# Streptococcus pneumoniae Oxidoreductase (SP_0267)

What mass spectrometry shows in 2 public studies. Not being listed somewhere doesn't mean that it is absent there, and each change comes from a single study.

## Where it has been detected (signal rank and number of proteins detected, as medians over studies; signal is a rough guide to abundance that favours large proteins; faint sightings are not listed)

  cultured cells: #520 of 1100 (2 studies, 460 to 580)

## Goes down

  in vivo-mimicking metal medium (IVM-CDM) vs standard CDM [Streptococcus pneumoniae strain BHN100 cultured to exponential phase]: 1.6-fold (n=3)
  in vivo-mimicking metal medium (IVM-CDM) vs standard CDM [Streptococcus pneumoniae strain BHN418 cultured to exponential phase]: 2.9-fold (n=3)